## 26S proteasome non-ATPase regulatory subunit 6 (PSMD6) in Macaca mulatta

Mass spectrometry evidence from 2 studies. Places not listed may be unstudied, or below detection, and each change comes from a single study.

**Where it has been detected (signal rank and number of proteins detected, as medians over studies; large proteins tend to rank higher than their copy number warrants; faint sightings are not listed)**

- carotid artery: rank 300 of 4500 (1 study)
- adrenal gland: rank 1000 of 7100 (1 study)
- stomach: rank 1000 of 6600 (1 study)
- thymus: rank 1000 of 6800 (1 study)
- cecum: rank 1100 of 6500 (1 study)
- supramarginal gyrus: rank 1300 of 6200 (1 study)
- pituitary gland: rank 1500 of 7200 (1 study)
- seminal plasma: rank 740 of 1600 (1 study)
- spleen: rank 1500 of 6400 (1 study)
- duodenum: rank 1500 of 5900 (1 study)
- kidney: rank 1500 of 5900 (1 study)
- skeletal muscle: rank 940 of 2000 (1 study)
- ovary: rank 1400 of 4400 (1 study)
- aortic arch: rank 1500 of 4800 (1 study)
- fallopian tube: rank 1700 of 6400 (1 study)
- liver: rank 1500 of 4900 (1 study)
- hippocampus: rank 1600 of 5800 (1 study)
- heart: rank 1200 of 3300 (1 study)
- ileocecum: rank 1600 of 5300 (1 study)
- frontal pole: rank 1700 of 6000 (1 study)
- lung: rank 1800 of 6200 (1 study)
- femoral vein: rank 1400 of 3300 (1 study)
- pancreas: rank 1900 of 5300 (1 study)
- femoral artery: rank 1600 of 3500 (1 study)
- thyroid gland: rank 2000 of 5000 (1 study)
- hypothalamus: rank 2300 of 6100 (1 study)
- uterus: rank 2100 of 4800 (1 study)
- skin of back: rank 2200 of 5300 (1 study)
- superior temporal gyrus: rank 3300 of 6000 (1 study)